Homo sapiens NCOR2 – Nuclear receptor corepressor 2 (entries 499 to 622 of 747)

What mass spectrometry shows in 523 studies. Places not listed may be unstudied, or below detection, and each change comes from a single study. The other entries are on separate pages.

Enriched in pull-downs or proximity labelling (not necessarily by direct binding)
myc-BioID2-MAF long isoform pull-down vs myc-BioID2 alone [streptavidin pull-downs of biotinylated proteins from human MCF7 cells]: 85-fold (n=2)
myc-BioID2-MAF short isoform pull-down vs myc-BioID2 alone [streptavidin pull-downs of biotinylated proteins from human MCF7 cells]: 67-fold (n=2)
ERα-Flag BAR without doxycycline vs with doxycycline (ERα-Flag silenced) [anti-Flag BAR pull-downs from human MCF7-Tet-Off cells with inducible ERα-Flag]: 3.9-fold (n=3)
ERα BAR vs no-primary-antibody control [BAR pull-downs from human MCF7 cells]: 3-fold (n=3)
TRIM24 pull-down vs IgG [RIME pull-downs from human MCF-7 cells]: quantified only in MCF-7 TRIM24 (n=4)
anti-ER pull-down vs rabbit IgG, both DMSO-treated [RIME pull-downs from human MCF7 cells]: quantified only in ER DMSO (n=4)
anti-ER pull-down vs rabbit IgG, both Nutlin-treated [RIME pull-downs from human MCF7 cells]: quantified only in ER Nutlin (n=4)
IRF9-TurboID vs TurboID-GFP, both with IFN-α2 for 20 min [streptavidin pull-downs of biotinylated proteins from human MRC-5/hTERT lung fibroblasts expressing TurboID fusions]: 30-fold (n=3)
IRF9-TurboID vs TurboID-GFP, both with IFN-α2 for 120 min [streptavidin pull-downs of biotinylated proteins from human MRC-5/hTERT lung fibroblasts expressing TurboID fusions]: 20-fold (n=3)
C/EBPα p42-BirA vs BirA alone [neutravidin pull-downs of biotinylated proteins from human NB4 cells expressing BirA ligase]: 35-fold (n=8)
C/EBPα p30-BirA vs BirA alone [neutravidin pull-downs of biotinylated proteins from human NB4 cells expressing BirA ligase]: 8.5-fold (n=4)
HILPDA-TurboID pull-down vs NES-TurboID pull-down [streptavidin pull-downs from human RCC4 clear cell renal carcinoma cells expressing TurboID fusions]: 2.7-fold (n=2)
TurboID-PML wild type vs TurboID alone, both with arsenic trioxide [streptavidin pull-downs from human U2OS cell lines stably expressing TurboID constructs]: 82-fold (n=3)
myc-BirA*-TLE1 proximity labelling vs myc-BirA* alone [streptavidin pull-downs from human U2OS cells expressing myc-BirA* constructs]: 380-fold (n=2)
myc-BirA*-TLE3 proximity labelling vs myc-BirA* alone [streptavidin pull-downs from human U2OS cells expressing myc-BirA* constructs]: 270-fold (n=2)
SUMO2/3 pull-down vs IgG control pull-down, vehicle-treated [RIME chromatin pull-downs from human VCaP cells]: quantified only in SUMO DMSO vehicle (n=3)
AR pull-down vs normal rabbit serum control pull-down, both with DHT for 2 h [RIME chromatin pull-downs from human VCaP cells]: quantified only in AR DMSO DHT (n=3)

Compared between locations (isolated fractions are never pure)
nuclear vs cytoplasmic fraction, mock-infected [Homo sapiens foreskin fibroblasts]: 2.9-fold higher (n=3)
nuclear fraction vs cytoplasmic fraction [Homo sapiens HEK293F cells]: quantified only in nucleus input (n=4)
hepatic stellate cells vs hepatocytes [Homo sapiens]: 4.7-fold higher (n=3)
HepG2 cells vs PH5CH hepatocytes [Homo sapiens]: 3.4-fold lower (n=3)
HT-29 cells vs iPSCs [Homo sapiens]: 1.4-fold higher (n=3)
CD44-negative GLAST-negative oligodendrocyte-like cells vs CD44-positive GLAST-positive astrocyte-like cells [sorted cells of the IDH1-mutant astrocytoma-derived line LGG275 after growth factor withdrawal]: 3.9-fold higher (n=3)
islets vs exocrine tissue, non-pregnant [Homo sapiens]: 1.6-fold higher (n=6)
RKO cells vs iPSCs [Homo sapiens]: 2.7-fold lower (n=3)
whole adipose tissue vs stromal vascular fraction [Homo sapiens]: 2.4-fold higher (n=7)

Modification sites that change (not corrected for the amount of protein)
K1273 acetylation (Q9Y618): MS-275 (3 µM, 6 h) vs untreated [human HAP1 cells]: 2.6-fold higher (n=3)
K1273 acetylation (Q9Y618): MS-275 (3 µM, 24 h) vs untreated [human HAP1 cells]: 3-fold higher (n=3)
K1273 acetylation (Q9Y618): catalytically inactive HDAC3 transgene vs wild type [human HAP1 cells]: 2.3-fold higher (n=3)
K1273 acetylation (Q9Y618): HDAC3 knockout with catalytically inactive HDAC3 vs wild type [human HAP1 cells]: 3.1-fold higher (n=3)
K1469 acetylation (Q9Y618): MS-275 (3 µM, 6 h) vs untreated [human HAP1 cells]: 1.3-fold higher (n=3)
K1469 acetylation (Q9Y618): MS-275 (3 µM, 24 h) vs untreated [human HAP1 cells]: 1.3-fold higher (n=3)
K1469 acetylation (Q9Y618): HDAC3 knockout with catalytically inactive HDAC3 vs wild type [human HAP1 cells]: 1.5-fold higher (n=3)
K1535 acetylation (Q9Y618): HDAC3 knockout with catalytically inactive HDAC3 vs wild type [human HAP1 cells]: 1.6-fold higher (n=3)
K1959 acetylation (Q9Y618): HDAC3 knockout with catalytically inactive HDAC3 vs wild type [human HAP1 cells]: 1.8-fold higher (n=3)
K2076 acetylation (Q9Y618): HDAC3 knockout with catalytically inactive HDAC3 vs wild type [human HAP1 cells]: 2-fold higher (n=3)
K2290 acetylation (Q9Y618): MS-275 (3 µM, 6 h) vs untreated [human HAP1 cells]: 1.6-fold higher (n=3)
K2290 acetylation (Q9Y618): HDAC3 knockout with catalytically inactive HDAC3 vs wild type [human HAP1 cells]: 2.1-fold higher (n=3)
K567 acetylation (Q9Y618): MS-275 (3 µM, 6 h) vs untreated [human HAP1 cells]: 4.1-fold higher (n=3)
K567 acetylation (Q9Y618): MS-275 (3 µM, 24 h) vs untreated [human HAP1 cells]: 6.7-fold higher (n=3)
K567 acetylation (Q9Y618): HDAC3 knockout with catalytically inactive HDAC3 vs wild type [human HAP1 cells]: 9.2-fold higher (n=3)
K959 acetylation (Q9Y618): MS-275 (3 µM, 24 h) vs untreated [human HAP1 cells]: 1.4-fold higher (n=3)
K959 acetylation (Q9Y618): HDAC3 knockout with catalytically inactive HDAC3 vs wild type [human HAP1 cells]: 2-fold higher (n=3)
S1017 phosphorylation (Q9Y618): MRTX1257 (72 h) vs DMSO [human SW837 colorectal cancer cells]: 1.4-fold higher (n=4)
S1018 phosphorylation (Q9Y618): 2 µM rosiglitazone vs solvent control [differentiated human SGBS adipocytes at day 12]: 6.3-fold lower (n=4)
S1023 and/or S1025 phosphorylation (Q9Y618): brigatinib (2.5 µM, 24 h) vs untreated [human OVCAR-8 ovarian cancer cells]: 1.7-fold lower (n=3)
S1025 phosphorylation (Q9Y618): DYRK1B-SFB overexpression (doxycycline, 36 h) vs DYRK1B control line [human RPE1 epithelial cells]: 1.9-fold higher (n=2)
S1025 phosphorylation (Q9Y618): 2 µM rosiglitazone vs solvent control [differentiated human SGBS adipocytes at day 12]: 1.7-fold lower (n=4)
S1025 phosphorylation (Q9Y618): 8 days vs 0 min of differentiation [human pluripotent stem cells differentiating into cerebral organoids]: 1.7-fold lower (n=4)
S1025 phosphorylation (Q9Y618): LB-100 (4 µM, 12 h) vs untreated [human SW-480 colorectal adenocarcinoma cells]: 2.4-fold lower (n=4)
S1066 phosphorylation (Q9Y618): 10% serum (10 min) vs untreated [human BT-474 cells]: 2.2-fold higher (n=4)
S1066 phosphorylation (Q9Y618): 10% serum (10 min) vs untreated [human ML-1 cells]: 2-fold higher (n=4)
S1173 phosphorylation (Q9Y618): CT45 siRNA vs control siRNA, untreated [human 59M ovarian cancer cells]: 2.2-fold lower (n=4)
S1173 phosphorylation (Q9Y618): activation for 18 h vs unstimulated [human Jurkat T cells]: 2.1-fold lower (n=3)
S1173 phosphorylation (Q9Y618): 8 days vs 0 min of differentiation [human pluripotent stem cells differentiating into cerebral organoids]: 1.5-fold lower (n=4)
S121 phosphorylation (Q9Y618): 10% serum (10 min) vs untreated [human BT-474 cells]: 2-fold lower (n=4)
S121 phosphorylation (Q9Y618): 10% serum (10 min) vs untreated [human cardiac myocytes (HCM) in culture]: 7.6-fold lower (n=4)
S121 phosphorylation (Q9Y618): 10% serum (10 min) vs untreated [human ML-1 cells]: 3.4-fold lower (n=4)
S121 phosphorylation (Q9Y618): trametinib (1 µM, 2 h) vs DMSO [human WM239a melanoma cells stably expressing BRAF V600E]: 2.1-fold higher (n=4)
S1251 phosphorylation (Q9Y618): hypoxia and glucose deprivation vs normoxia and glucose-replete [human 5637 bladder cancer cells]: 2.1-fold lower (n=3)
S1251 phosphorylation (Q9Y618): 30 min anti-IgM stimulation vs unstimulated, both with DMSO solvent [human BL-2 Burkitt lymphoma cells]: 1.9-fold lower (n=2)
S1251 phosphorylation (Q9Y618): okadaic acid vs untreated [human retinal pigment epithelial cells]: 1.3-fold higher (n=3)
S1251 phosphorylation (Q9Y618): DYRK1B-SFB overexpression (doxycycline, 36 h) vs DYRK1B control line [human RPE1 epithelial cells]: 2-fold lower (n=2)
S1251 phosphorylation (C9JFD3): DYRK1A(WT)-SFB overexpression vs parental [human RPE-1 retinal pigment epithelial cells]: 2.1-fold lower (n=4)
S1251 phosphorylation (C9JFD3): kinase-dead DYRK1A(K188R)-SFB vs wild-type DYRK1A-SFB overexpression [human RPE-1 retinal pigment epithelial cells]: 1.7-fold higher (n=4)
S1251 phosphorylation (Q9Y618): hypoxia and glucose deprivation vs normoxia and glucose-replete [human T24 bladder cancer cells]: 2.2-fold lower (n=3)
S1251 phosphorylation (Q9Y618): ionizing irradiation vs untreated, RNA-Bee lysis [human U2OS osteosarcoma cells]: 1.8-fold lower (n=3)
S1253 phosphorylation (Q9Y618): 30 min anti-IgM stimulation vs unstimulated, both with DMSO solvent [human BL-2 Burkitt lymphoma cells]: 1.7-fold lower (n=2)
S1262 phosphorylation (Q9Y618): okadaic acid vs untreated [human retinal pigment epithelial cells]: 2-fold higher (n=3)
S1323 phosphorylation (Q9Y618): 10% serum (10 min) vs untreated [human DLD-1 cells]: 2.4-fold higher (n=4)
S1323 phosphorylation (Q9Y618): USP7 inhibitor (2 h) vs untreated [human retinal pigment epithelial cells]: 1.3-fold lower (n=3)
S1323 phosphorylation (C9JFD3): DYRK1A(WT)-SFB overexpression vs parental [human RPE-1 retinal pigment epithelial cells]: 2.3-fold lower (n=4)
S1323 phosphorylation (C9JFD3): kinase-dead DYRK1A(K188R)-SFB vs wild-type DYRK1A-SFB overexpression [human RPE-1 retinal pigment epithelial cells]: 1.5-fold higher (n=4)
S1323 phosphorylation (Q9Y618): SCF (8 min) vs untreated [human skin-derived mast cells cultured from skin]: quantified only in SCF 8 min (n=3)
S1341 phosphorylation (Q9Y618): 30 min anti-IgM stimulation vs unstimulated, both with DMSO solvent [human BL-2 Burkitt lymphoma cells]: 1.8-fold lower (n=2)
S1341 phosphorylation (Q9Y618): 10% serum (10 min) vs untreated [human cardiac myocytes (HCM) in culture]: 2.2-fold lower (n=4)
S1450 phosphorylation (Q9Y618): 10% serum (10 min) vs untreated [human ML-1 cells]: 1.7-fold higher (n=4)
S1479 phosphorylation (Q9Y618): hypoxia and glucose deprivation vs normoxia and glucose-replete [human 5637 bladder cancer cells]: 2.3-fold lower (n=3)
S1479 phosphorylation (Q9Y618): 30 min anti-IgM stimulation vs unstimulated, both with DMSO solvent [human BL-2 Burkitt lymphoma cells]: 1.5-fold lower (n=2)
S1479 phosphorylation (Q9Y618): MRTX1257 (72 h) vs DMSO [human NCI-H358 lung cancer cells]: 1.4-fold higher (n=4)
S1479 phosphorylation (Q9Y618): USP7 inhibitor (2 h) vs untreated [human retinal pigment epithelial cells]: 1.5-fold higher (n=3)
S1479 phosphorylation (Q9Y618): USP7 inhibitor (4 h) vs untreated [human retinal pigment epithelial cells]: 1.6-fold higher (n=2)
S1479 phosphorylation (Q9Y618): DYRK1B-SFB overexpression (doxycycline, 36 h) vs DYRK1B control line [human RPE1 epithelial cells]: 1.7-fold lower (n=2)
S1479 phosphorylation (Q9Y618): 8 days vs 0 min of differentiation [human pluripotent stem cells differentiating into cerebral organoids]: 1.5-fold lower (n=4)
S1479 phosphorylation (Q9Y618): LB-100 (4 µM, 12 h) vs untreated [human SW-480 colorectal adenocarcinoma cells]: 1.6-fold lower (n=4)
S1479 phosphorylation (Q9Y618): ionizing irradiation vs untreated, urea lysis [human U2OS osteosarcoma cells]: 1.5-fold lower (n=3)
S1479 phosphorylation (Q9Y618): ionizing irradiation vs untreated, RNA-Bee lysis [human U2OS osteosarcoma cells]: 1.6-fold lower (n=3)
S149 phosphorylation (C9JFD3): kinase-dead DYRK1A(K188R)-SFB vs wild-type DYRK1A-SFB overexpression [human RPE-1 retinal pigment epithelial cells]: 1.4-fold lower (n=4)
S149 phosphorylation (Q9Y618): MRTX1257 (72 h) vs DMSO [human SW837 colorectal cancer cells]: 1.7-fold higher (n=4)
S149 and/or S152 phosphorylation (Q9Y618): okadaic acid vs untreated [human retinal pigment epithelial cells]: 1.4-fold lower (n=3)
S149 and/or S152 phosphorylation (Q9Y618): 2 µM rosiglitazone vs solvent control [differentiated human SGBS adipocytes at day 12]: 1.5-fold lower (n=4)
S149 and/or S152 phosphorylation (Q9Y618): 10 µM ALGERNON (72 h) vs untreated [human U251 glioblastoma cells]: 2-fold lower (n=4)
S152 phosphorylation (Q9Y618): cisplatin for 24 h vs untreated, V5-CT45 cells [human OVCAR5 ovarian cancer cells]: 1.9-fold higher (n=4)
S152 phosphorylation (C9JFD3): kinase-dead DYRK1A(K188R)-SFB vs wild-type DYRK1A-SFB overexpression [human RPE-1 retinal pigment epithelial cells]: 1.4-fold lower (n=4)
S152 phosphorylation (Q9Y618): additional 10% serum (10 min) vs untreated [human SU-DHL-4 cells]: 3.1-fold higher (n=4)
S1539 phosphorylation (Q9Y618): MRTX1257 (24 h) vs DMSO [human MIA PaCa-2 pancreatic cancer cells]: 1.3-fold higher (n=4)
S1539 phosphorylation (Q9Y618): DYRK1B-SFB overexpression (doxycycline, 36 h) vs DYRK1B control line [human RPE1 epithelial cells]: 1.7-fold lower (n=2)
S1553 phosphorylation (C9J7T7): pancreatic tumor vs non-tumor tissue [human pancreatic tissue]: 3.5-fold higher (n=15)
S1558 phosphorylation (Q9Y618): MRTX1257 (24 h) vs DMSO [human NCI-H358 lung cancer cells]: 1.5-fold higher (n=4)
S1558 phosphorylation (C9JFD3): kinase-dead DYRK1A(K188R)-SFB vs wild-type DYRK1A-SFB overexpression [human RPE-1 retinal pigment epithelial cells]: 5.1-fold lower (n=4)
S1558 phosphorylation (Q9Y618): 8 days vs 0 min of differentiation [human pluripotent stem cells differentiating into cerebral organoids]: 1.3-fold lower (n=4)
S1775 phosphorylation (Q9Y618): 10% serum (10 min) vs untreated [human cardiac myocytes (HCM) in culture]: 1.8-fold higher (n=4)
S1775 phosphorylation (Q9Y618): cisplatin for 24 h vs untreated, V5 control cells [human OVCAR5 ovarian cancer cells]: 2.9-fold higher (n=4)
S1775 phosphorylation (Q9Y618): cisplatin for 24 h vs untreated, V5-CT45 cells [human OVCAR5 ovarian cancer cells]: 2.6-fold higher (n=4)
S1778 phosphorylation (Q9Y618): 10% serum (10 min) vs untreated [human cardiac myocytes (HCM) in culture]: 2.8-fold higher (n=4)
S1778 phosphorylation (Q9Y618): 10% serum (10 min) vs untreated [human DLD-1 cells]: 1.7-fold higher (n=4)
S1778 phosphorylation (Q9Y618): 10% serum (10 min) vs untreated [human ML-1 cells]: 1.7-fold higher (n=4)
S1778 phosphorylation (Q9Y618): differentiated adipocytes (solvent) vs preadipocytes [differentiated human SGBS adipocytes at day 12 vs human SGBS preadipocytes]: 2.8-fold higher (n=4)
S1778 phosphorylation (Q9Y618): SCF (8 min) vs untreated [human skin-derived mast cells cultured from skin]: 2.4-fold higher (n=3)
S1778 phosphorylation (Q9Y618): SCF (8 min) vs untreated [human skin-derived mast cells cultured from foreskin tissue]: 2.4-fold higher (n=3)
S1778 phosphorylation (Q9Y618): 10 µM ALGERNON (72 h) vs untreated [human U251 glioblastoma cells]: 1.5-fold lower (n=4)
S1858 phosphorylation (Q9Y618): 10% serum (10 min) vs untreated [human HaCaT cells]: 2.4-fold lower (n=4)
S1971 phosphorylation (Q9Y618): hypoxia and glucose deprivation vs normoxia and glucose-replete [human 5637 bladder cancer cells]: 1.7-fold lower (n=3)
S1971 phosphorylation (Q9Y618): activation for 6 h vs unstimulated [human Jurkat T cells]: 2-fold lower (n=3)
S1971 phosphorylation (Q9Y618): brigatinib (2.5 µM, 24 h) vs untreated [human OVCAR-8 ovarian cancer cells]: 1.4-fold lower (n=3)
S1971 phosphorylation (Q9Y618): okadaic acid vs untreated [human retinal pigment epithelial cells]: 1.4-fold lower (n=3)
S1971 phosphorylation (Q9Y618): DYRK1B-SFB overexpression (doxycycline, 36 h) vs DYRK1B control line [human RPE1 epithelial cells]: 1.5-fold lower (n=2)
S1971 phosphorylation (Q9Y618): SCF (30 min) vs untreated [human skin-derived mast cells cultured from skin]: 2.4-fold lower (n=3)
S1971 phosphorylation (Q9Y618): SCF (30 min) vs untreated [human skin-derived mast cells cultured from foreskin tissue]: 2.4-fold lower (n=3)
S1971 phosphorylation (Q9Y618): 4 days vs 0 min of differentiation [human pluripotent stem cells differentiating into cerebral organoids]: 1.4-fold lower (n=4)
S1971 phosphorylation (Q9Y618): 8 days vs 0 min of differentiation [human pluripotent stem cells differentiating into cerebral organoids]: 1.9-fold lower (n=4)
S1971 phosphorylation (Q9Y618): LB-100 (4 µM, 12 h) vs untreated [human SW-480 colorectal adenocarcinoma cells]: 2.1-fold lower (n=4)
S2046 phosphorylation (Q9Y618): RICTOR shRNA vs scrambled shRNA, both not irradiated [human ACHN kidney cancer cells with RICTOR shRNA vs human ACHN kidney cancer cells with scrambled shRNA]: 10-fold higher (n=4)
S2046 phosphorylation (Q9Y618): 10% serum (10 min) vs untreated [human DLD-1 cells]: 93-fold lower (n=4)